Title: Homocysteic acid

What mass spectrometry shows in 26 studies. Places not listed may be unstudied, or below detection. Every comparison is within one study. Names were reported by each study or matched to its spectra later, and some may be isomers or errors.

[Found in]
  left ventricle (Homo sapiens)  2 studies
  liver (Mus musculus)  2 studies
  embryo (Danio rerio)  1 study
  skeletal muscle (Homo sapiens)  1 study
  blood plasma (Homo sapiens)  1 study
  HTR-8/SVneo cells (Homo sapiens)  1 study
  red blood cells (Homo sapiens)  1 study
  right ventricle (Homo sapiens)  1 study
  blood serum (Homo sapiens)  1 study
  MIA PaCa-2 cells (Homo sapiens)  1 study
  IMR-90 cells (Homo sapiens)  1 study
  bone marrow (Mus musculus)  1 study
  skeletal muscle (Mus musculus)  1 study
  stress erythroid progenitors (Mus musculus)  1 study
  hematopoietic stem and progenitor cells (Mus musculus)  1 study
  CD8+ T cells (Mus musculus)  1 study
  feces (Mus musculus)  1 study
  extensor digitorum longus muscle (Mus musculus)  1 study
  soleus muscle (Mus musculus)  1 study
  blood serum (Mus musculus)  1 study
  lung tumor-derived cell lines (Mus musculus)  1 study
  retina (Rattus norvegicus)  1 study
  renal medulla (Rattus norvegicus)  1 study
  heart (Rattus norvegicus)  1 study
  kidney (Rattus norvegicus)  1 study
  lung (Rattus norvegicus)  1 study
  liver (Rattus norvegicus)  1 study
  cultured cells (Saccharomyces cerevisiae)  1 study
  cecal microbiota (microbial community)  1 study

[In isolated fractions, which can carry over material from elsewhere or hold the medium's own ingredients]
  cardiac fibroblasts, culture medium (Homo sapiens)  1 study

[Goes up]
  met6 knockout Saccharomyces cerevisiae CEN.PK cells; 2 h methionine removal vs 0 h (methionine-supplemented): 4.8× (n=3)
  met6 knockout Saccharomyces cerevisiae CEN.PK cells; 4 h methionine removal vs 0 h (methionine-supplemented): 12× (n=3)
  met6 knockout Saccharomyces cerevisiae CEN.PK cells; 15 h methionine removal vs 0 h (methionine-supplemented): 4.9× (n=3)

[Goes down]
  blood plasma of Malian individuals infected with Plasmodium falciparum; febrile malaria in transmission season vs asymptomatic infection at end of dry season: 1.6× (n=12)
  serum of patients tested for SARS-CoV-2; severe COVID-19 vs SARS-CoV-2 negative: 1.8× (n=15)
  human HTR-8/SVneo trophoblast cells; DCVC (6 h) vs untreated: 1.5× (n=5)